**PA1679 N-acetyltransferase, Pseudomonas aeruginosa**

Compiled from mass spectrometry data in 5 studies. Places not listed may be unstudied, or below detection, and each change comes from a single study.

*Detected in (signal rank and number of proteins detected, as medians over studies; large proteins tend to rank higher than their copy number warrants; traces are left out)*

- cultured cells (Pseudomonas aeruginosa with Pseudomonas phage WCHPA-P1) [rank 910 of 3400 (1 study)]
- cultured cells (Pseudomonas aeruginosa with Pseudomonas phage phiKZ) [rank 2200 of 3300 (1 study)]
- cultured cells [rank 2300 of 3600 (2 studies, 2200 to 2400)]

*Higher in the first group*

- Pseudomonas aeruginosa clinical isolate LESB58 grown in cation-adjusted Mueller-Hinton broth | carbenicillin (4 h) vs untreated 4 h control | 2.3-fold (n=4)
- Pseudomonas aeruginosa cultured in LB medium to early stationary phase | oxaborole-resistant mutant 5 vs wild type | quantified only in Mutant 5 (n=4)
- Pseudomonas aeruginosa cultured in LB medium to early stationary phase | oxaborole-resistant mutant 7 vs wild type | quantified only in Mutant 7 (n=4)
- Pseudomonas aeruginosa cultured in LB medium to early stationary phase | oxaborole-resistant mutant 10 vs wild type | quantified only in Mutant 10 (n=4)
- Pseudomonas aeruginosa cultured in LB medium to early stationary phase | oxaborole-resistant mutant 11 vs wild type | quantified only in Mutant 11 (n=4)